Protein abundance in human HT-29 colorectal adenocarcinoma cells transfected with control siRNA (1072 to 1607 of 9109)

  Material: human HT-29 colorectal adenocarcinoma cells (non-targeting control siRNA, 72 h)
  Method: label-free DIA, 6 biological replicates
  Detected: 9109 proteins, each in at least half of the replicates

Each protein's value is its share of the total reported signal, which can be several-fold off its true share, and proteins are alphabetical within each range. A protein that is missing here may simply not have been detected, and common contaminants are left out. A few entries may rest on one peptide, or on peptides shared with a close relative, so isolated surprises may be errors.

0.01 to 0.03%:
gene,protein
AACS,Acetoacetyl-CoA synthetase
AASDHPPT,L-aminoadipate-semialdehyde dehydrogenase-phosphopantetheinyl transferase
ABCD3,ATP-binding cassette sub-family D member 3
ABCE1,ATP-binding cassette sub-family E member 1
ABHD12,Lysophosphatidylserine lipase ABHD12
ABHD14B,Putative protein-lysine deacylase ABHD14B
ACAA1,"3-ketoacyl-CoA thiolase, peroxisomal"
ACAD9,"Complex I assembly factor ACAD9, mitochondrial"
ACADM,"Medium-chain specific acyl-CoA dehydrogenase, mitochondrial"
ACO1,Cytoplasmic aconitate hydratase
ACO2,"Aconitate hydratase, mitochondrial"
ACOX1,Peroxisomal acyl-coenzyme A oxidase 1
ACSL5,Long-chain-fatty-acid--CoA ligase 5
ACSL6,Long-chain-fatty-acid--CoA ligase 6
ACSS1,"Acetyl-coenzyme A synthetase 2-like, mitochondrial"
ACTL6A,Actin-like protein 6A
ACTR1A,Alpha-centractin
ACTR3B,Actin-related protein 3B
ADAM10,Disintegrin and metalloproteinase domain-containing protein 10
ADAR,Double-stranded RNA-specific adenosine deaminase
ADI1,Acireductone dioxygenase
ADK,Adenosine kinase
ADSL,Adenylosuccinate lyase
AFG3L2,Mitochondrial inner membrane m-AAA protease component AFG3L2
AGK,"Acylglycerol kinase, mitochondrial"
AGL,Glycogen debranching enzyme
AGPS,"Alkyldihydroxyacetonephosphate synthase, peroxisomal"
AHCYL1,S-adenosylhomocysteine hydrolase-like protein 1
AIFM1,"Apoptosis-inducing factor 1, mitochondrial"
AIP,AH receptor-interacting protein
AKR7A2,Aflatoxin B1 aldehyde reductase member 2
AKR7A3,Aldo-keto reductase family 7 member A3
ALDH16A1,Aldehyde dehydrogenase family 16 member A1
ALDH4A1,"Delta-1-pyrroline-5-carboxylate dehydrogenase, mitochondrial"
ALDH7A1,Alpha-aminoadipic semialdehyde dehydrogenase
ALDH9A1,4-trimethylaminobutyraldehyde dehydrogenase
ALG5,Dolichyl-phosphate beta-glucosyltransferase
ANP32E,Acidic leucine-rich nuclear phosphoprotein 32 family member E
AP1S1,AP-1 complex subunit sigma-1A
AP2B1,AP-2 complex subunit beta
AP2M1,AP-2 complex subunit mu
AP3B1,AP-3 complex subunit beta-1
APEH,Acylamino-acid-releasing enzyme
ARAP1,"Arf-GAP with Rho-GAP domain, ANK repeat and PH domain-containing protein 1"
ARFIP1,Arfaptin-1
ARHGAP18,Rho GTPase-activating protein 18
ARHGEF16,Rho guanine nucleotide exchange factor 16
ARL2,ADP-ribosylation factor-like protein 2
ASL,Argininosuccinate lyase
ASPH,Aspartyl/asparaginyl beta-hydroxylase
ATL3,Atlastin-3
ATP1B3,Sodium/potassium-transporting ATPase subunit beta-3
ATP5F1D,"ATP synthase F(1) complex subunit delta, mitochondrial"
ATP5PF,"ATP synthase peripheral stalk subunit F6, mitochondrial"
ATP6V0D1,V-type proton ATPase subunit d 1
ATP6V1B1,"V-type proton ATPase subunit B, kidney isoform"
ATP6V1G1,V-type proton ATPase subunit G 1
B2M,Beta-2-microglobulin
BAG2,BAG family molecular chaperone regulator 2
BCCIP,BRCA2 and CDKN1A-interacting protein
BCKDHA,"2-oxoisovalerate dehydrogenase subunit alpha, mitochondrial"
BDH1,"D-beta-hydroxybutyrate dehydrogenase, mitochondrial"
BPNT1,"3'(2'),5'-bisphosphate nucleotidase 1"
BRIX1,Ribosome biogenesis protein BRX1 homolog
BROX,BRO1 domain-containing protein BROX
BTF3,Transcription factor BTF3
CAB39,Calcium-binding protein 39
CAMK2D,Calcium/calmodulin-dependent protein kinase type II subunit delta
CASP6,Caspase-6
CAST,Calpastatin
CCAR1,Cell division cycle and apoptosis regulator protein 1
CCDC126,Coiled-coil domain-containing protein 126
CCDC6,Coiled-coil domain-containing protein 6
CD81,CD81 antigen
CD9,CD9 antigen
CDC27,Cell division cycle protein 27 homolog
CDC5L,Cell division cycle 5-like protein
CDK2,Cyclin-dependent kinase 2
CDV3,Protein CDV3 homolog
CEACAM1,Cell adhesion molecule CEACAM1
CEACAM5,Cell adhesion molecule CEACAM5
CERS2,Ceramide synthase 2
CHCHD2,Coiled-coil-helix-coiled-coil-helix domain-containing protein 2
CHCHD3,MICOS complex subunit MIC19
CHLSN,Protein cholesin
CIRBP,Cold-inducible RNA-binding protein
CKMT1A,"Creatine kinase U-type, mitochondrial"
CLIC4,Chloride intracellular channel protein 4
CLINT1,Clathrin interactor 1
CLPTM1,Putative lipid scramblase CLPTM1
CLUH,Clustered mitochondria protein homolog
CNOT1,CCR4-NOT transcription complex subunit 1
COASY,Bifunctional coenzyme A synthase
COG6,Conserved oligomeric Golgi complex subunit 6
COLGALT1,Procollagen galactosyltransferase 1
COMMD4,COMM domain-containing protein 4
COPE,Coatomer subunit epsilon
COPG2,Coatomer subunit gamma-2
COPS2,COP9 signalosome complex subunit 2
COPS5,COP9 signalosome complex subunit 5
COPS6,COP9 signalosome complex subunit 6
COPS8,COP9 signalosome complex subunit 8
COX6B1,Cytochrome c oxidase subunit 6B1
COX6C,Cytochrome c oxidase subunit 6C
CPNE3,Copine-3
CPNE8,Copine-8
CPSF6,Cleavage and polyadenylation specificity factor subunit 6
CPSF7,Cleavage and polyadenylation specificity factor subunit 7
CRKL,Crk-like protein
CSDE1,Cold shock domain-containing protein E1
CSK,Tyrosine-protein kinase CSK
CSNK1A1,Casein kinase I isoform alpha
CSNK2A1,Casein kinase II subunit alpha
CSTF2,Cleavage stimulation factor subunit 2
CSTF3,Cleavage stimulation factor subunit 3
CTBP1,C-terminal-binding protein 1
CTSC,Dipeptidyl peptidase 1
CTSH,Pro-cathepsin H
CUL4A,Cullin-4A
CUTA,Protein CutA
DAZAP1,DAZ-associated protein 1
DCTN2,Dynactin subunit 2
DDT,D-dopachrome decarboxylase
DDX23,Probable ATP-dependent RNA helicase DDX23
DDX27,Probable ATP-dependent RNA helicase DDX27
DDX42,ATP-dependent RNA helicase DDX42
DECR1,"2,4-dienoyl-CoA reductase [(3E)-enoyl-CoA-producing], mitochondrial"
DENND2A,DENN domain-containing protein 2A
DMXL2,DmX-like protein 2
DNAAF5,Dynein axonemal assembly factor 5
DNAJA2,DnaJ homolog subfamily A member 2
DNAJB1,DnaJ homolog subfamily B member 1
DNAJB11,DnaJ homolog subfamily B member 11
DNAJC3,DnaJ homolog subfamily C member 3
DNAJC8,DnaJ homolog subfamily C member 8
DNAJC9,DnaJ homolog subfamily C member 9
DPY30,Protein dpy-30 homolog
DPYSL3,Dihydropyrimidinase-related protein 3
DRG1,Developmentally-regulated GTP-binding protein 1
DYNC1I2,Cytoplasmic dynein 1 intermediate chain 2
DYNLRB1,Dynein light chain roadblock-type 1
EFNB1,Ephrin-B1
EHD1,EH domain-containing protein 1
EHD3,EH domain-containing protein 3
EHD4,EH domain-containing protein 4
EIF1AX,"Eukaryotic translation initiation factor 1A, X-chromosomal"
EIF2A,Eukaryotic translation initiation factor 2A
EIF2S2,Eukaryotic translation initiation factor 2 subunit 2
EIF3G,Eukaryotic translation initiation factor 3 subunit G
EIF3L,Eukaryotic translation initiation factor 3 subunit L
EIF4A2,Eukaryotic initiation factor 4A-II
EIF4G3,Eukaryotic translation initiation factor 4 gamma 3
ELOC,Elongin-C
EMC1,ER membrane protein complex subunit 1
ENOPH1,Enolase-phosphatase E1
EPB41L1,Band 4.1-like protein 1
EPS8L1,Epidermal growth factor receptor kinase substrate 8-like protein 1
ERO1A,ERO1-like protein alpha
ESRP1,Epithelial splicing regulatory protein 1
ESYT1,Extended synaptotagmin-1
FAM120A,Constitutive coactivator of PPAR-gamma-like protein 1
FAM162A,Protein FAM162A
FAM3C,Protein FAM3C
FAM50A,Protein FAM50A
FAM83H,Protein FAM83H
FAM98B,Protein FAM98B
FAR1,Fatty acyl-CoA reductase 1
FBP2,"Fructose-1,6-bisphosphatase isozyme 2"
FIS1,Mitochondrial fission 1 protein
FKBP9,Peptidyl-prolyl cis-trans isomerase FKBP9
FLAD1,FAD synthase
FLII,Protein flightless-1 homolog
FUCA1,Tissue alpha-L-fucosidase
FUS,RNA-binding protein FUS
GALE,UDP-glucose 4-epimerase
GALM,Galactose mutarotase
GCA,Grancalcin
GCLC,Glutamate--cysteine ligase catalytic subunit
GDA,Guanine deaminase
GET4,Golgi to ER traffic protein 4 homolog
GGA2,ADP-ribosylation factor-binding protein GGA2
GHITM,Growth hormone-inducible transmembrane protein
GLG1,Golgi apparatus protein 1
GLOD4,Glyoxalase domain-containing protein 4
GNAS,Guanine nucleotide-binding protein G(s) subunit alpha isoforms XLas
GNB1L,Guanine nucleotide-binding protein subunit beta-like protein 1
GNG12,Guanine nucleotide-binding protein G(I)/G(S)/G(O) subunit gamma-12
GPD2,"Glycerol-3-phosphate dehydrogenase, mitochondrial"
GRB2,Growth factor receptor-bound protein 2
GRHL2,Grainyhead-like protein 2 homolog
GRHPR,Glyoxylate reductase/hydroxypyruvate reductase
GRSF1,G-rich sequence factor 1
GSN,Gelsolin
GSPT1,Eukaryotic peptide chain release factor GTP-binding subunit ERF3A
GSPT2,Eukaryotic peptide chain release factor GTP-binding subunit ERF3B
GSS,Glutathione synthetase
GTF3C4,General transcription factor 3C polypeptide 4
GTPBP4,GTP-binding protein 4
GYG1,Glycogenin-1
HACD3,Very-long-chain (3R)-3-hydroxyacyl-CoA dehydratase 3
HADHA,"Trifunctional enzyme subunit alpha, mitochondrial"
HAT1,Histone acetyltransferase type B catalytic subunit
HDLBP,Vigilin
HEATR1,HEAT repeat-containing protein 1
HEBP2,Heme-binding protein 2
HIBCH,"3-hydroxyisobutyryl-CoA hydrolase, mitochondrial"
HID1,Protein HID1
HLA-A,"HLA class I histocompatibility antigen, A alpha chain"
HMGCS1,"Hydroxymethylglutaryl-CoA synthase, cytoplasmic"
HMGCS2,"Hydroxymethylglutaryl-CoA synthase, mitochondrial"
HMOX2,Heme oxygenase 2
HNRNPH2,Heterogeneous nuclear ribonucleoprotein H2
HNRNPH3,Heterogeneous nuclear ribonucleoprotein H3
HPCAL1,Hippocalcin-like protein 1
HPDL,4-hydroxyphenylpyruvate dioxygenase-like protein
HSD17B11,Estradiol 17-beta-dehydrogenase 11
HYPK,Huntingtin-interacting protein K
IARS2,"Isoleucine--tRNA ligase, mitochondrial"
IFNGR1,Interferon gamma receptor 1
IGF2BP2,Insulin-like growth factor 2 mRNA-binding protein 2
IGF2BP3,Insulin-like growth factor 2 mRNA-binding protein 3
IMPDH1,Inosine-5'-monophosphate dehydrogenase 1
INF2,Inverted formin-2
IPO9,Importin-9
IST1,IST1 homolog
ITGA2,Integrin alpha-2
ITGB5,Integrin beta-5
ITGB6,Integrin beta-6
IVD,"Isovaleryl-CoA dehydrogenase, mitochondrial"
JPT2,Jupiter microtubule associated homolog 2
KIF3B,Kinesin-like protein KIF3B
KPNA3,Importin subunit alpha-4
KPNA6,Importin subunit alpha-7
LAMTOR1,Ragulator complex protein LAMTOR1
LAMTOR3,Ragulator complex protein LAMTOR3
LAMTOR5,Ragulator complex protein LAMTOR5
LBR,Delta(14)-sterol reductase LBR
LGALS1,Galectin-1
LMAN1,Protein ERGIC-53
LMO7,LIM domain only protein 7
LPCAT2,Lysophosphatidylcholine acyltransferase 2
LRBA,Lipopolysaccharide-responsive and beige-like anchor protein
LRRC40,Leucine-rich repeat-containing protein 40
LRRC47,Leucine-rich repeat-containing protein 47
LRRK1,Leucine-rich repeat serine/threonine-protein kinase 1
LSM2,U6 snRNA-associated Sm-like protein LSm2
LSM4,U6 snRNA-associated Sm-like protein LSm4
LSM6,U6 snRNA-associated Sm-like protein LSm6
LSR,Lipolysis-stimulated lipoprotein receptor
LUC7L,Putative RNA-binding protein Luc7-like 1
LYPLA2,Acyl-protein thioesterase 2
MAD2L1,Mitotic spindle assembly checkpoint protein MAD2A
MAOA,Amine oxidase [flavin-containing] A
MAP2K1,Dual specificity mitogen-activated protein kinase kinase 1
MAP2K2,Dual specificity mitogen-activated protein kinase kinase 2
MAP7,Ensconsin
MAPK1,Mitogen-activated protein kinase 1
MAPK13,Mitogen-activated protein kinase 13
MARCKSL1,MARCKS-related protein
MBNL1,Muscleblind-like protein 1
MBOAT7,Membrane-bound acylglycerophosphatidylinositol O-acyltransferase MBOAT7
MCM4,DNA replication licensing factor MCM4
ME1,NADP-dependent malic enzyme
MED11,Mediator of RNA polymerase II transcription subunit 11
METAP1,Methionine aminopeptidase 1
MGAT5,"Alpha-1,6-mannosylglycoprotein 6-beta-N-acetylglucosaminyltransferase A"
MGST2,Microsomal glutathione S-transferase 2
MIX23,Protein MIX23
MOB1B,MOB kinase activator 1B
MOGS,Mannosyl-oligosaccharide glucosidase
MRE11,Double-strand break repair protein MRE11
MRPL1,Large ribosomal subunit protein uL1m
MRPL12,Large ribosomal subunit protein bL12m
MRPL17,Large ribosomal subunit protein bL17m
MRPL19,Large ribosomal subunit protein bL19m
MRPL22,Large ribosomal subunit protein uL22m
MRPL24,Large ribosomal subunit protein uL24m
MRPL3,Large ribosomal subunit protein uL3m
MRPL38,Large ribosomal subunit protein mL38
MRPL44,Large ribosomal subunit protein mL44
MRPL46,Large ribosomal subunit protein mL46
MRPL50,Large ribosomal subunit protein mL50
MRPL9,Large ribosomal subunit protein bL9m
MRPS2,Small ribosomal subunit protein uS2m
MRPS23,Small ribosomal subunit protein mS23
MRPS7,Small ribosomal subunit protein uS7m
MSH6,DNA mismatch repair protein Msh6
MTPAP,"Poly(A) RNA polymerase, mitochondrial"
MUC5AC,Mucin-5AC
MYG1,MYG1 exonuclease
MYO18A,Unconventional myosin-XVIIIa
NAA25,"N-alpha-acetyltransferase 25, NatB auxiliary subunit"
NAPG,Gamma-soluble NSF attachment protein
NAT10,RNA cytidine acetyltransferase
NAXE,NAD(P)H-hydrate epimerase
NBN,Nibrin
NCBP2,Nuclear cap-binding protein subunit 2
NDUFA10,"NADH dehydrogenase [ubiquinone] 1 alpha subcomplex subunit 10, mitochondrial"
NDUFA13,NADH dehydrogenase [ubiquinone] 1 alpha subcomplex subunit 13
NDUFA5,NADH dehydrogenase [ubiquinone] 1 alpha subcomplex subunit 5
NDUFA8,NADH dehydrogenase [ubiquinone] 1 alpha subcomplex subunit 8
NDUFA9,"NADH dehydrogenase [ubiquinone] 1 alpha subcomplex subunit 9, mitochondrial"
NDUFAB1,"Acyl carrier protein, mitochondrial"
NDUFB10,NADH dehydrogenase [ubiquinone] 1 beta subcomplex subunit 10
NDUFS1,"NADH-ubiquinone oxidoreductase 75 kDa subunit, mitochondrial"
NDUFS7,"NADH dehydrogenase [ubiquinone] iron-sulfur protein 7, mitochondrial"
NDUFS8,"NADH dehydrogenase [ubiquinone] iron-sulfur protein 8, mitochondrial"
NDUFV2,"NADH dehydrogenase [ubiquinone] flavoprotein 2, mitochondrial"
NELFCD,Negative elongation factor C/D
NLN,"Neurolysin, mitochondrial"
NNMT,Nicotinamide N-methyltransferase
NOMO2,BOS complex subunit NOMO2
NOP56,Nucleolar protein 56
NPLOC4,Nuclear protein localization protein 4 homolog
NPM3,Nucleoplasmin-3
NRAS,GTPase NRas
NRDC,Nardilysin
NSFL1C,NSFL1 cofactor p47
NSUN2,RNA cytosine C(5)-methyltransferase NSUN2
NT5E,5'-nucleotidase
NUDCD1,NudC domain-containing protein 1
NUP50,Nuclear pore complex protein Nup50
NUP98,Nuclear pore complex protein Nup98-Nup96
OAT,"Ornithine aminotransferase, mitochondrial"
OGA,Protein O-GlcNAcase
OGFR,Opioid growth factor receptor
OSTC,Oligosaccharyltransferase complex subunit OSTC
OXSR1,Serine/threonine-protein kinase OSR1
PACSIN2,Protein kinase C and casein kinase substrate in neurons protein 2
PAFAH1B1,Platelet-activating factor acetylhydrolase IB subunit beta
PAIP1,Polyadenylate-binding protein-interacting protein 1
PARP4,Protein mono-ADP-ribosyltransferase PARP4
PBRM1,Protein polybromo-1
PCK2,"Phosphoenolpyruvate carboxykinase [GTP], mitochondrial"
PDHB,"Pyruvate dehydrogenase E1 component subunit beta, mitochondrial"
PDS5B,Sister chromatid cohesion protein PDS5 homolog B
PDXK,Pyridoxal kinase
PES1,Pescadillo homolog
PFKL,"ATP-dependent 6-phosphofructokinase, liver type"
PGLS,6-phosphogluconolactonase
PGM1,Phosphoglucomutase-1
PGM2,Phosphopentomutase
PGRMC1,Membrane-associated progesterone receptor component 1
PHF6,PHD finger protein 6
PIN4,Peptidyl-prolyl cis-trans isomerase NIMA-interacting 4
PITPNB,Phosphatidylinositol transfer protein beta isoform
PKP3,Plakophilin-3
PLCB3,"1-phosphatidylinositol 4,5-bisphosphate phosphodiesterase beta-3"
PLIN3,Perilipin-3
PLOD3,Multifunctional procollagen lysine hydroxylase and glycosyltransferase LH3
PMPCB,Mitochondrial-processing peptidase subunit beta
PNN,Pinin
POF1B,Protein POF1B
POLD1,DNA polymerase delta catalytic subunit
POLE3,DNA polymerase epsilon subunit 3
POLR1C,DNA-directed RNA polymerases I and III subunit RPAC1
POLR2A,DNA-directed RNA polymerase II subunit RPB1
POMP,Proteasome maturation protein
POR,NADPH--cytochrome P450 reductase
PPA2,"Inorganic pyrophosphatase 2, mitochondrial"
PPIF,"Peptidyl-prolyl cis-trans isomerase F, mitochondrial"
PPME1,Protein phosphatase methylesterase 1
PPP1CB,Serine/threonine-protein phosphatase PP1-beta catalytic subunit
PPP2R2A,Serine/threonine-protein phosphatase 2A 55 kDa regulatory subunit B alpha isoform
PQBP1,Polyglutamine-binding protein 1
PREP,Prolyl endopeptidase
PRMT5,Protein arginine N-methyltransferase 5
PROCR,Endothelial protein C receptor
PRPF40A,Pre-mRNA-processing factor 40 homolog A
PRPF6,Pre-mRNA-processing factor 6
PRPS2,Ribose-phosphate pyrophosphokinase 2
PSIP1,PC4 and SFRS1-interacting protein
PSMB4,Proteasome subunit beta type-4
PSMD3,26S proteasome non-ATPase regulatory subunit 3
PSMD6,26S proteasome non-ATPase regulatory subunit 6
PSMD8,26S proteasome non-ATPase regulatory subunit 8
PSMG1,Proteasome assembly chaperone 1
PSMG2,Proteasome assembly chaperone 2
PTBP2,Polypyrimidine tract-binding protein 2
PTMS,Parathymosin
PTPN1,Tyrosine-protein phosphatase non-receptor type 1
RAB11B,Ras-related protein Rab-11B
RAB18,Ras-related protein Rab-18
RAB21,Ras-related protein Rab-21
RAB25,Ras-related protein Rab-25
RAB35,Ras-related protein Rab-35
RABL6,Rab-like protein 6
RAD21,Double-strand-break repair protein rad21 homolog
RAD50,DNA repair protein RAD50
RALB,Ras-related protein Ral-B
RANBP2,E3 SUMO-protein ligase RanBP2
RANGAP1,Ran GTPase-activating protein 1
RBBP4,Histone-binding protein RBBP4
RBM12,RNA-binding protein 12
RBM42,RNA-binding protein 42
RBM8A,RNA-binding protein 8A
RECQL,ATP-dependent DNA helicase Q1
REEP5,Receptor expression-enhancing protein 5
REXO2,"Oligoribonuclease, mitochondrial"
RFC2,Replication factor C subunit 2
RGPD8,RANBP2-like and GRIP domain-containing protein 8
RHOC,Rho-related GTP-binding protein RhoC
RNASET2,Ribonuclease T2
RPA3,Replication protein A 14 kDa subunit
RPE,Ribulose-phosphate 3-epimerase
RRAS,Ras-related protein R-Ras
RRM2,Ribonucleoside-diphosphate reductase subunit M2
RRP12,RRP12-like protein
RSU1,Ras suppressor protein 1
RTRAF,"RNA transcription, translation and transport factor protein"
S100A14,Protein S100-A14
S100A16,Protein S100-A16
S100A2,Protein S100-A2
SAE1,SUMO-activating enzyme subunit 1
SAMM50,Sorting and assembly machinery component 50 homolog
SAP18,Histone deacetylase complex subunit SAP18
SAR1A,Small COPII coat GTPase SAR1A
SBDS,Ribosome maturation protein SBDS
SCARB2,Lysosome membrane protein 2
SCD,Stearoyl-CoA desaturase
SCRIB,Protein scribble homolog
SDC1,Syndecan-1
SEC13,Protein SEC13 homolog
SEC23A,Protein transport protein Sec23A
SEC23B,Protein transport protein Sec23B
SEC24C,Protein transport protein Sec24C
SEC31A,Protein transport protein Sec31A
SEC61B,Protein transport protein Sec61 subunit beta
SEPHS1,"Selenide, water dikinase 1"
SF3B6,Splicing factor 3B subunit 6
SGPL1,Sphingosine-1-phosphate lyase 1
SGTA,Small glutamine-rich tetratricopeptide repeat-containing protein alpha
SH3BGRL,Adapter SH3BGRL
SH3BGRL2,SH3 domain-binding glutamic acid-rich-like protein 2
SH3KBP1,SH3 domain-containing kinase-binding protein 1
SHPRH,E3 ubiquitin-protein ligase SHPRH
SIX5,Homeobox protein SIX5
SKP1,S-phase kinase-associated protein 1
SLC12A7,Solute carrier family 12 member 7
SLC25A10,Mitochondrial dicarboxylate carrier
SLC67A1,Solute carrier family 67 member A1
SLC7A5,Large neutral amino acids transporter small subunit 1
SMC3,Structural maintenance of chromosomes protein 3
SMC4,Structural maintenance of chromosomes protein 4
SNRNP200,U5 small nuclear ribonucleoprotein 200 kDa helicase
SNRNP40,U5 small nuclear ribonucleoprotein 40 kDa protein
SNRPB2,U2 small nuclear ribonucleoprotein B''
SNRPD1,Small nuclear ribonucleoprotein Sm D1
SNRPF,Small nuclear ribonucleoprotein F
SNRPGP15,Putative small nuclear ribonucleoprotein G-like protein 15
SNTB1,Beta-1-syntrophin
SNW1,SNW domain-containing protein 1
SNX1,Sorting nexin-1
SNX2,Sorting nexin-2
SNX3,Sorting nexin-3
SNX5,Sorting nexin-5
SPTBN1,"Spectrin beta chain, non-erythrocytic 1"
SQSTM1,Sequestosome-1
SRP54,Signal recognition particle subunit SRP54
SRPRA,Signal recognition particle receptor subunit alpha
SRSF10,Serine/arginine-rich splicing factor 10
SRSF11,Serine/arginine-rich splicing factor 11
SSH3,Protein phosphatase Slingshot homolog 3
SSR4,Translocon-associated protein subunit delta
STK35,Serine/threonine-protein kinase 35
STK39,STE20/SPS1-related proline-alanine-rich protein kinase
STOML2,"Stomatin-like protein 2, mitochondrial"
SUCLG1,"Succinate--CoA ligase [ADP/GDP-forming] subunit alpha, mitochondrial"
SUCLG2,"Succinate--CoA ligase [GDP-forming] subunit beta, mitochondrial"
SULT1A1,Sulfotransferase 1A1
SULT2B1,Sulfotransferase 2B1
SUMO3,Small ubiquitin-related modifier 3
SUPT16H,FACT complex subunit SPT16
SYAP1,Synapse-associated protein 1
SYPL1,Synaptophysin-like protein 1
TBCB,Tubulin-folding cofactor B
TBL1XR1,F-box-like/WD repeat-containing protein TBL1XR1
TDRD9,ATP-dependent RNA helicase TDRD9
TES,Testin
TFAM,"Transcription factor A, mitochondrial"
TFG,Protein TFG
THOC2,THO complex subunit 2
THUMPD1,THUMP domain-containing protein 1
TIA1,Cytotoxic granule associated RNA binding protein TIA1
TIMM13,Mitochondrial import inner membrane translocase subunit Tim13
TIMM44,Mitochondrial import inner membrane translocase subunit TIM44
TIMM9,Mitochondrial import inner membrane translocase subunit Tim9
TM9SF2,Transmembrane 9 superfamily member 2
TMED7,Transmembrane emp24 domain-containing protein 7
TMEM109,Voltage-gated monoatomic cation channel TMEM109
TMEM167A,Protein kish-A
TMEM97,Sigma intracellular receptor 2
TNPO1,Transportin-1
TOMM70,Mitochondrial import receptor subunit TOM70
TOP2B,DNA topoisomerase 2-beta
TPP2,Tripeptidyl-peptidase 2
TPPP3,Tubulin polymerization-promoting protein family member 3
TPR,Nucleoprotein TPR
TRA2A,Transformer-2 protein homolog alpha
TRAPPC3,Trafficking protein particle complex subunit 3
TRIM25,E3 ubiquitin/ISG15 ligase TRIM25
TRIP13,Pachytene checkpoint protein 2 homolog
TRMT10C,tRNA methyltransferase 10 homolog C
TRMT112,Multifunctional methyltransferase subunit TRM112-like protein
TSFM,"Elongation factor Ts, mitochondrial"
TUBB6,Tubulin beta-6 chain
TUBB8,Tubulin beta-8 chain
TWF1,Twinfilin-1
U2AF1,Splicing factor U2AF 35 kDa subunit
UBAP2L,Ubiquitin-associated protein 2-like
UBE2D2,Ubiquitin-conjugating enzyme E2 D2
UBE2V2,Ubiquitin-conjugating enzyme E2 variant 2
UBE2Z,Ubiquitin-conjugating enzyme E2 Z
UBQLN2,Ubiquilin-2
UBQLN4,Ubiquilin-4
UBTF,Nucleolar transcription factor 1
UGGT1,UDP-glucose:glycoprotein glucosyltransferase 1
UNC45A,Protein unc-45 homolog A
UPF1,Regulator of nonsense transcripts 1
USP10,Ubiquitin carboxyl-terminal hydrolase 10
USP22,Ubiquitin carboxyl-terminal hydrolase 22
VAMP3,Vesicle-associated membrane protein 3
VAPB,Vesicle-associated membrane protein-associated protein B/C
VKORC1L1,Vitamin K epoxide reductase complex subunit 1-like protein 1
VPS29,Vacuolar protein sorting-associated protein 29
VPS45,Vacuolar protein sorting-associated protein 45
VTA1,Vacuolar protein sorting-associated protein VTA1 homolog
WARS1,"Tryptophan--tRNA ligase, cytoplasmic"
WLS,Protein wntless homolog
XPNPEP1,Xaa-Pro aminopeptidase 1
XRCC1,DNA repair protein XRCC1
YES1,Tyrosine-protein kinase Yes
YKT6,Synaptobrevin homolog YKT6
ZMPSTE24,CAAX prenyl protease 1 homolog
ZNF207,BUB3-interacting and GLEBS motif-containing protein ZNF207
ZYX,Zyxin